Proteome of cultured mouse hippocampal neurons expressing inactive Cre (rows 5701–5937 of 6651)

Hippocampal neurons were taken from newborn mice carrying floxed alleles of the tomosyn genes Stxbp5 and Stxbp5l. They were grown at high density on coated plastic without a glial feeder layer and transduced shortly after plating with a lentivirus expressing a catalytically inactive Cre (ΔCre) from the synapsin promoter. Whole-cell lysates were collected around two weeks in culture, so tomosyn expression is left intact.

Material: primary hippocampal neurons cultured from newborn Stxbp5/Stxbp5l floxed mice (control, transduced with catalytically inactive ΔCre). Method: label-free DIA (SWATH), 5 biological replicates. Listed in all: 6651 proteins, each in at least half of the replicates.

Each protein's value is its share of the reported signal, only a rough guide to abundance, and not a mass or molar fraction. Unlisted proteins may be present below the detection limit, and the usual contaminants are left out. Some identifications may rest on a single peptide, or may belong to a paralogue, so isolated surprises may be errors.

rank	gene	protein id	protein	amount (ppm)	found in
5701	Znf532	Q6NXK2	Zinc finger protein 532	13	5/5
5702	Fgfrl1	Q91V87	Fibroblast growth factor receptor-like 1	13	5/5
5703	Qsox2	Q3TMX7	Sulfhydryl oxidase 2	13	5/5
5704	Snx19	Q6P4T1	Sorting nexin-19	13	5/5
5705	Usp33	Q8R5K2	Ubiquitin carboxyl-terminal hydrolase 33	13	5/5
5706	Atp5pf	P97450	ATP synthase peripheral stalk subunit F6, mitochondrial	13	4/5
5707	Heatr1	G3X9B1	HEAT repeat-containing 1	13	5/5
5708	Snrpc	Q62241	U1 small nuclear ribonucleoprotein C	13	5/5
5709	Sergef	Q80YD6	Secretion-regulating guanine nucleotide exchange factor	13	5/5
5710	Fam241b	Q9D882	Protein FAM241B	13	5/5
5711	Tfb1m	Q8JZM0	Dimethyladenosine transferase 1, mitochondrial	13	5/5
5712	Timm10b	Q9WV96	Mitochondrial import inner membrane translocase subunit Tim10 B	13	4/5
5713	Spock3	Q8BKV0	Testican-3	13	4/5
5714	Syt17	Q920M7	Synaptotagmin-17	13	5/5
5715	Ppp2r1b	Q7TNP2	Serine/threonine-protein phosphatase 2A 65 kDa regulatory subunit A beta isoform	13	5/5
5716	Kifc2	O08672	Kinesin-like protein KIFC2	13	5/5
5717	Frs2	Q8C180	Fibroblast growth factor receptor substrate 2	13	5/5
5718	Gstm4	Q8R5I6	Glutathione S-transferase Mu 4	13	5/5
5719	Nphp4	P59240	Nephrocystin-4	13	4/5
5720	Rsrc2	A2RTL5	Arginine/serine-rich coiled-coil protein 2	13	5/5
5721	Lmod1	Q8BVA4	Leiomodin-1	13	5/5
5722	Trip11	E9Q512	GRIP domain-containing protein	12	5/5
5723	Trmt2a	Q8BNV1	tRNA (uracil-5-)-methyltransferase homolog A	12	5/5
5724	Sdf2l1	Q9ESP1	Stromal cell-derived factor 2-like protein 1	12	5/5
5725	Kazn	Q69ZS8	Kazrin	12	5/5
5726	Heatr6	Q6P1G0	HEAT repeat-containing protein 6	12	5/5
5727	Pxdn	Q3UQ28	Peroxidasin homolog	12	5/5
5728	Bbs2	Q9CWF6	BBSome complex member BBS2	12	5/5
5729	Fadd	Q61160	FAS-associated death domain protein	12	5/5
5730	Kdelr1	Q99JH8	ER lumen protein-retaining receptor 1	12	4/5
5731	Brd4	Q9ESU6	Bromodomain-containing protein 4	12	5/5
5732	Ash2l	Q91X20	Set1/Ash2 histone methyltransferase complex subunit ASH2	12	5/5
5733	Lpin1	Q91ZP3	Phosphatidate phosphatase LPIN1	12	5/5
5734	Ddx52	Q8K301	Probable ATP-dependent RNA helicase DDX52	12	5/5
5735	Ints7	Q7TQK1	Integrator complex subunit 7	12	5/5
5736	Hcn1	O88704	Potassium/sodium hyperpolarization-activated cyclic nucleotide-gated channel 1	12	5/5
5737	Nkrf	Q8BY02	NF-kappa-B-repressing factor	12	5/5
5738	Khdc4	Q3TCX3	KH homology domain-containing protein 4	12	5/5
5739	Casp9	Q8C3Q9	Caspase-9	12	5/5
5740	Rcbtb2	Q99LJ7	RCC1 and BTB domain-containing protein 2	12	5/5
5741	Gadd45gip1	Q9CR59	Large ribosomal subunit protein mL64	12	5/5
5742	Tpk1	Q9R0M5	Thiamine pyrophosphokinase 1	12	5/5
5743	Rps6kc1	Q8BLK9	Ribosomal protein S6 kinase delta-1	12	5/5
5744	Cmtm6	Q9CZ69	CKLF-like MARVEL transmembrane domain-containing protein 6	12	5/5
5745	Sema7a	Q9QUR8	Semaphorin-7A	12	5/5
5746	Slc45a1	Q8BIV7	Proton-associated sugar transporter A	12	4/5
5747	Myo16	Q5DU14	Unconventional myosin-XVI	12	5/5
5748	Jcad	Q5DTX6	Junctional cadherin 5-associated protein	12	5/5
5749	Fam50b/Fam50a	Q9WTJ8	Protein FAM50B	12	5/5
5750	Lrrc73	B2RWC4	Gm88 protein	12	5/5
5751	Ccdc91	Q9D8L5	Coiled-coil domain-containing protein 91	12	5/5
5752	Slc29a1	Q9JIM1	Equilibrative nucleoside transporter 1	12	5/5
5753	Atpaf2	Q91YY4	ATP synthase mitochondrial F1 complex assembly factor 2	12	5/5
5754	Lysmd2	Q9D7V2	LysM and putative peptidoglycan-binding domain-containing protein 2	12	5/5
5755	Rem2	Q8VEL9	GTP-binding protein REM 2	12	5/5
5756	Cdh9/Cdh10	P70407	Cadherin-9	12	5/5
5757	Rgcc	Q9DBX1	Regulator of cell cycle RGCC	12	5/5
5758	Polr2a	P08775	DNA-directed RNA polymerase II subunit RPB1	12	5/5
5759	Trmt5	Q9D0C4	tRNA (guanine(37)-N(1))-methyltransferase	12	5/5
5760	Col26a1	Q91VF6	Collagen alpha-1(XXVI) chain	12	5/5
5761	Sipa1l2/Sipa1l1	Q80TE4	Signal-induced proliferation-associated 1-like protein 2	12	5/5
5762	Shpk	Q9D5J6	Sedoheptulokinase	12	5/5
5763	Maneal	Q6P1J0	Glycoprotein endo-alpha-1,2-mannosidase-like protein	12	5/5
5764	B4galnt2	Q09199	Beta-1,4 N-acetylgalactosaminyltransferase 2	12	5/5
5765	Glb1l	Q8VC60	Beta-galactosidase-1-like protein	12	5/5
5766	Slc25a19	Q9DAM5	Mitochondrial thiamine pyrophosphate carrier	12	5/5
5767	Gbp7	Q91Z40	Guanylate-binding protein 7	12	5/5
5768	Ext2	P70428	Exostosin-2	12	4/5
5769	Exosc5	Q9CRA8	Exosome complex component RRP46	12	5/5
5770	Utp18	Q5SSI6	U3 small nucleolar RNA-associated protein 18 homolog	12	5/5
5771	Asb6	Q91ZU1	Ankyrin repeat and SOCS box protein 6	12	5/5
5772	Taf5l	Q91WQ5	TAF5-like RNA polymerase II p300/CBP-associated factor-associated factor 65 kDa subunit 5L	12	5/5
5773	Marchf6	Q6ZQ89	E3 ubiquitin-protein ligase MARCHF6	12	5/5
5774	Clgn	P52194	Calmegin	12	5/5
5775	Ncor2	Q9WU42	Nuclear receptor corepressor 2	12	5/5
5776	Ttc9c	Q810A3	Tetratricopeptide repeat protein 9C	12	5/5
5777	Tefm	Q5SSK3	Transcription elongation factor, mitochondrial	12	5/5
5778	Dera	Q91YP3	Deoxyribose-phosphate aldolase	12	5/5
5779	Tyw1	Q8BJM7	S-adenosyl-L-methionine-dependent tRNA 4-demethylwyosine synthase TYW1	12	5/5
5780	Cx3cl1	O35188	Fractalkine	12	5/5
5781	Ddx27	Q921N6	Probable ATP-dependent RNA helicase DDX27	12	5/5
5782	Hmgcr	Q01237	3-hydroxy-3-methylglutaryl-coenzyme A reductase	12	5/5
5783	Kdm3b	Q6ZPY7	Lysine-specific demethylase 3B	12	5/5
5784	Cul7	Q8VE73	Cullin-7	12	5/5
5785	Abca6/Abca9	Q8K441	ATP-binding cassette sub-family A member 6	12	5/5
5786	Fam131a	Q8BWU3	Protein FAM131A	12	5/5
5787	Znf428	Q8C1M2	Zinc finger protein 428	12	5/5
5788	Nelfa	Q8BG30	Negative elongation factor A	12	5/5
5789	Sgce	O70258	Epsilon-sarcoglycan	12	5/5
5790	Smg8	Q8VE18	Nonsense-mediated mRNA decay factor SMG8	12	5/5
5791	Ap5b1	Q3TAP4	AP-5 complex subunit beta-1	12	5/5
5792	Leo1	Q5XJE5	RNA polymerase-associated protein LEO1	12	5/5
5793	Kirrel3	Q8BR86	Kin of IRRE-like protein 3	12	5/5
5794	Ireb2	Q811J3	Iron-responsive element-binding protein 2	12	5/5
5795	Cep131	Q62036	Centrosomal protein of 131 kDa	12	5/5
5796	Il18	P70380	Interleukin-18	12	4/5
5797	Ston1	Q8CDJ8	Stonin-1	12	5/5
5798	Engase	Q8BX80	Cytosolic endo-beta-N-acetylglucosaminidase	12	5/5
5799	Rab28	Q99KL7	Ras-related protein Rab-28	12	5/5
5800	Gga2	Q6P5E6	ADP-ribosylation factor-binding protein GGA2	12	5/5
5801	Rab11fip2/Rab11fip1	G3XA57	Rab11 family-interacting protein 2	12	5/5
5802	Pcsk1n	Q9QXV0	ProSAAS	12	5/5
5803	Morf4l2	Q9R0Q4	Mortality factor 4-like protein 2	12	5/5
5804	Brk1	Q91VR8	Protein BRICK1	12	5/5
5805	Pop4	Q9CR08	Ribonuclease P protein subunit p29	12	5/5
5806	Myo3b	Q1EG27	Myosin-IIIb	12	5/5
5807	Taf6l	Q8R2K4	TAF6-like RNA polymerase II p300/CBP-associated factor-associated factor 65 kDa subunit 6L	12	5/5
5808	Dennd4c	A6H8H2	DENN domain-containing protein 4C	12	5/5
5809	Cln3	Q61124	Battenin	12	5/5
5810	Adam15	O88839	Disintegrin and metalloproteinase domain-containing protein 15	12	4/5
5811	Dock8/Dock7	Q8C147	Dedicator of cytokinesis protein 8	12	5/5
5812	Acvr2a	P27038	Activin receptor type-2A	12	5/5
5813	Krit1	Q6S5J6	Krev interaction trapped protein 1	12	5/5
5814	Daglb	Q91WC9	Diacylglycerol lipase-beta	12	5/5
5815	Kcnd2	Q9Z0V2	A-type voltage-gated potassium channel KCND2	12	5/5
5816	B9d2	Q3UK10	B9 domain-containing protein 2	12	5/5
5817	Eif2ak4	Q9QZ05	eIF-2-alpha kinase GCN2	12	5/5
5818	Sepsecs	Q6P6M7	O-phosphoseryl-tRNA(Sec) selenium transferase	12	5/5
5819	Snx8	Q8CFD4	Sorting nexin-8	12	5/5
5820	Asf1a	Q9CQE6	Histone chaperone ASF1A	12	5/5
5821	Pfkfb4	Q6DTY7	6-phosphofructo-2-kinase/fructose-2,6-bisphosphatase 4	12	5/5
5822	Tbc1d12	Q6A039	TBC1 domain family member 12	12	5/5
5823	Cwf19l1	Q8CI33	CWF19-like protein 1	12	5/5
5824	Tsc22d4	Q9EQN3	TSC22 domain family protein 4	12	5/5
5825	Cdr2l	A2A6T1	Cerebellar degeneration-related protein 2-like	12	5/5
5826	Lrig1	P70193	Leucine-rich repeats and immunoglobulin-like domains protein 1	12	5/5
5827	Mto1	Q923Z3	5-taurinomethyluridine-[tRNA] synthase subunit MTO1, mitochondrial	12	5/5
5828	Ugcg	O88693	Ceramide glucosyltransferase	12	5/5
5829	Stxbp4	Q9WV89	Syntaxin-binding protein 4	12	5/5
5830	Terf2	O35144	Telomeric repeat-binding factor 2	12	5/5
5831	Ddx20	Q9JJY4	Probable ATP-dependent RNA helicase DDX20	12	5/5
5832	Klhdc4	Q921I2	Kelch domain-containing protein 4	12	5/5
5833	Adam9	Q61072	Disintegrin and metalloproteinase domain-containing protein 9	12	5/5
5834	Asic1	Q6NXK8	Acid-sensing ion channel 1	12	5/5
5835	Ncapd2	Q8K2Z4	Condensin complex subunit 1	12	5/5
5836	Smc4	Q8CG47	Structural maintenance of chromosomes protein 4	11	5/5
5837	Erbb4	Q61527	Receptor tyrosine-protein kinase erbB-4	11	5/5
5838	Ift80	Q8K057	Intraflagellar transport protein 80 homolog	11	5/5
5839	Ten1	Q9D7K2	CST complex subunit TEN1	11	5/5
5840	Cdkal1	Q91WE6	Threonylcarbamoyladenosine tRNA methylthiotransferase	11	3/5
5841	Gpat3	Q8C0N2	Glycerol-3-phosphate acyltransferase 3	11	5/5
5842	Lrrc8b	Q5DU41	Volume-regulated anion channel subunit LRRC8B	11	5/5
5843	Xxylt1	Q3U4G3	Xyloside xylosyltransferase 1	11	5/5
5844	Sgcd	P82347	Delta-sarcoglycan	11	4/5
5845	Nfkb2	Q9WTK5	Nuclear factor NF-kappa-B p100 subunit	11	5/5
5846	Pex7	P97865	Peroxisomal targeting signal 2 receptor	11	5/5
5847	Afg1l	Q3V384	AFG1-like ATPase	11	5/5
5848	Tmem94	Q7TSH8	Transmembrane protein 94	11	5/5
5849	Kdm5c	P41230	Lysine-specific demethylase 5C	11	5/5
5850	Tpst1	O70281	Protein-tyrosine sulfotransferase 1	11	5/5
5851	Myd88	P22366	Myeloid differentiation primary response protein MyD88	11	5/5
5852	Farp2	Q91VS8	FERM, ARHGEF and pleckstrin domain-containing protein 2	11	5/5
5853	Ppp4r2	Q0VGB7	Serine/threonine-protein phosphatase 4 regulatory subunit 2	11	5/5
5854	Prox1	P48437	Prospero homeobox protein 1	11	5/5
5855	Ubxn2a	Q99KJ0	UBX domain-containing protein 2A	11	5/5
5856	Elmo1	Q8BPU7	Engulfment and cell motility protein 1	11	5/5
5857	Thsd7b	Q6P4U0	Thrombospondin type-1 domain-containing protein 7B	11	5/5
5858	Hace1	Q3U0D9	E3 ubiquitin-protein ligase HACE1	11	5/5
5859	Inpp5b	Q8K337	Type II inositol 1,4,5-trisphosphate 5-phosphatase	11	5/5
5860	Ifrd1	P19182	Interferon-related developmental regulator 1	11	5/5
5861	Pard3b	Q9CSB4	Partitioning defective 3 homolog B	11	5/5
5862	Sidt1	Q6AXF6	SID1 transmembrane family member 1	11	5/5
5863	Ddx51	Q6P9R1	ATP-dependent RNA helicase DDX51	11	4/5
5864	Smg7	Q5RJH6	Nonsense-mediated mRNA decay factor SMG7	11	5/5
5865	Kndc1/Pkd1l3	Q0KK55	Kinase non-catalytic C-lobe domain-containing protein 1	11	5/5
5866	Slx9	P58468	Ribosome biogenesis protein SLX9 homolog	11	5/5
5867	Rnf31	Q924T7	E3 ubiquitin-protein ligase RNF31	11	5/5
5868	Pop1	Q8K205	Processing of 1, ribonuclease P/MRP family, (S. cerevisiae)	11	5/5
5869	Nmi	O35309	N-myc-interactor	11	5/5
5870	Dcaf1	Q80TR8	DDB1- and CUL4-associated factor 1	11	5/5
5871	Srxn1	Q9D975	Sulfiredoxin-1	11	5/5
5872	Gatad2a	Q8CHY6	Transcriptional repressor p66 alpha	11	5/5
5873	Cebpz	P53569	CCAAT/enhancer-binding protein zeta	11	5/5
5874	Cybc1	Q3TYS2	Cytochrome b-245 chaperone 1	11	5/5
5875	Rgs3	Q9DC04	Regulator of G-protein signaling 3	11	5/5
5876	Capn10	Q9ESK3	Calpain-10	11	5/5
5877	Ferry3	Q91YN0	FERRY endosomal RAB5 effector complex subunit 3	11	5/5
5878	Scn1b	P97952	Sodium channel regulatory subunit beta-1	11	5/5
5879	Chic2	Q9D9G3	Cysteine-rich hydrophobic domain-containing protein 2	11	5/5
5880	Gtf2h4	O70422	General transcription factor IIH subunit 4	11	4/5
5881	Gfra1	P97785	GDNF family receptor alpha-1	11	5/5
5882	Rc3h2/Rc3h1	P0C090	Roquin-2	11	5/5
5883	Crlf3	Q9Z2L7	Cytokine receptor-like factor 3	11	5/5
5884	Kcnb2/Kcnb1	A6H8H5	Potassium voltage-gated channel subfamily B member 2	11	5/5
5885	Itpkc	Q7TS72	Inositol-trisphosphate 3-kinase C	11	5/5
5886	Cers2	Q924Z4	Ceramide synthase 2	11	5/5
5887	Ddx41	Q91VN6	Probable ATP-dependent RNA helicase DDX41	11	5/5
5888	Pkia	P63248	cAMP-dependent protein kinase inhibitor alpha	11	5/5
5889	Mtatp6	P00848	ATP synthase F(0) complex subunit a	11	5/5
5890	Dmap1	Q9JI44	DNA methyltransferase 1-associated protein 1	11	5/5
5891	Disp2	Q8CIP5	Protein dispatched homolog 2	11	5/5
5892	Znf687	Q9D2D7	Zinc finger protein 687	11	5/5
5893	Ctc1	Q5SUQ9	CST complex subunit CTC1	11	5/5
5894	Prkd1	Q62101	Serine/threonine-protein kinase D1	11	5/5
5895	Smg5	Q6ZPY2	Nonsense-mediated mRNA decay factor SMG5	11	5/5
5896	Foxred2	Q3USW5	FAD-dependent oxidoreductase domain-containing protein 2	11	5/5
5897	Dhx38	Q80X98	DEAH (Asp-Glu-Ala-His) box polypeptide 38	11	5/5
5898	Tmem59	Q9QY73	Transmembrane protein 59	11	5/5
5899	Pin4	Q9CWW6	Peptidyl-prolyl cis-trans isomerase NIMA-interacting 4	11	5/5
5900	Mrm3	Q5ND52	rRNA methyltransferase 3, mitochondrial	11	5/5
5901	Brat1	Q8C3R1	Integrator complex assembly factor BRAT1	11	5/5
5902	Phf8/Phf2	Q80TJ7	Histone lysine demethylase PHF8	11	5/5
5903	Psmd10	Q9Z2X2	26S proteasome non-ATPase regulatory subunit 10	11	5/5
5904	Josd2	Q9CR30	Josephin-2	11	4/5
5905	Ndufs6	P52503	NADH dehydrogenase [ubiquinone] iron-sulfur protein 6, mitochondrial	11	4/5
5906	Sdk2	Q6V4S5	Protein sidekick-2	11	4/5
5907	Tmem260	Q8BMD6	Protein O-mannosyl-transferase TMEM260	11	5/5
5908	Smg1	Q8BKX6	Serine/threonine-protein kinase SMG1	11	5/5
5909	Dcun1d3	Q8K0V2	DCN1-like protein 3	11	5/5
5910	Tlcd3b	Q7TNV1	Ceramide synthase	11	5/5
5911	Dnajc30	P59041	DnaJ homolog subfamily C member 30, mitochondrial	11	5/5
5912	Lcat	P16301	Phosphatidylcholine-sterol acyltransferase	11	5/5
5913	Tmem129	Q8K304	E3 ubiquitin-protein ligase TM129	11	5/5
5914	Nek4	Q9Z1J2	Serine/threonine-protein kinase Nek4	11	5/5
5915	Cavin3	Q91VJ2	Caveolae-associated protein 3	11	5/5
5916	Brap	Q99MP8	BRCA1-associated protein	11	4/5
5917	Sirt3	Q8R104	NAD-dependent protein deacetylase sirtuin-3	11	5/5
5918	Gabarap	Q9DCD6	Gamma-aminobutyric acid receptor-associated protein	11	4/5
5919	Tpgs1	Q99MS8	Tubulin polyglutamylase complex subunit 1	11	5/5
5920	Dido1	Q8C9B9	Death-inducer obliterator 1	11	5/5
5921	Tbc1d2b	Q3U0J8	TBC1 domain family member 2B	11	5/5
5922	Slc25a15	Q9WVD5	Mitochondrial ornithine transporter 1	11	5/5
5923	Arrdc1	Q99KN1	Arrestin domain-containing protein 1	11	5/5
5924	Ubr7	Q8BU04	Putative E3 ubiquitin-protein ligase UBR7	11	5/5
5925	Akap9	Q70FJ1	A-kinase anchor protein 9	11	5/5
5926	Sh3yl1	O08641	SH3 domain-containing YSC84-like protein 1	10	5/5
5927	Tmed1	Q3V009	Transmembrane emp24 domain-containing protein 1	10	5/5
5928	Icmt	Q9EQK7	Protein-S-isoprenylcysteine O-methyltransferase	10	5/5
5929	Tbc1d7	Q9D0K0	TBC1 domain family member 7	10	3/5
5930	Ednrb	P48302	Endothelin receptor type B	10	4/5
5931	Samsn1/Sash1	P57725	SAM domain-containing protein SAMSN-1	10	5/5
5932	Tmcc3	Q8R310	Transmembrane and coiled-coil domain protein 3	10	5/5
5933	Ripor2	Q80U16	Rho family-interacting cell polarization regulator 2	10	5/5
5934	Gtf3c1	Q8K284	General transcription factor 3C polypeptide 1	10	5/5
5935	Heca	Q3V1N5	Headcase domain-containing protein	10	4/5
5936	Aida	Q8C4Q6	Axin interactor, dorsalization-associated protein	10	3/5
5937	Zfp651	E9PZ11	Zinc finger protein 651	10	5/5